# cymR (HTH-type transcriptional regulator CymR), Bacillus subtilis

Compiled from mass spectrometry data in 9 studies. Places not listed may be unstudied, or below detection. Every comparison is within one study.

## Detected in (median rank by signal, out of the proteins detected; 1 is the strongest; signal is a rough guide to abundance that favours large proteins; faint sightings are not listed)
- cultured cells  no. 490 of 1600 (5 studies, 290 to 1000)
- spores and germinating cells  no. 480 of 1500 (1 study)
- spores  no. 620 of 1500 (2 studies, 400 to 840)
- pellicle biofilm  no. 1000 of 2500 (1 study)

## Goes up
- 30 min at 54 °C vs before heat shock, wild type, in Bacillus subtilis cultures grown in LB medium at 37 °C: quantified only in WT 30 min (n=3)
- 60 min at 54 °C vs before heat shock, wild type, in Bacillus subtilis cultures grown in LB medium at 37 °C: quantified only in WT 60 min (n=3)